## TRAPPC13 (Trafficking protein particle complex subunit 13), Bos taurus

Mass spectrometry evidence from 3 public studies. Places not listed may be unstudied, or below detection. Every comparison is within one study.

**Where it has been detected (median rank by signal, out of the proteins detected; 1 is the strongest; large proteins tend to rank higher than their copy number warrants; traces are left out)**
- myoblasts	no. 2300 of 4800 (1 study)
- kidney	no. 3400 of 5200 (1 study)

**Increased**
- conventional differentiation medium vs undifferentiated myoblasts in myoblast medium, in primary bovine myoblast lines derived from skeletal muscle and expanded in culture: 1.5-fold (n=2)

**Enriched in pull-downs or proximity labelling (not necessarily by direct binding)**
- anti-alpha4s pull-down vs OX8 control antibody pull-down, in immunoprecipitates from bovine testis: 26-fold (n=4)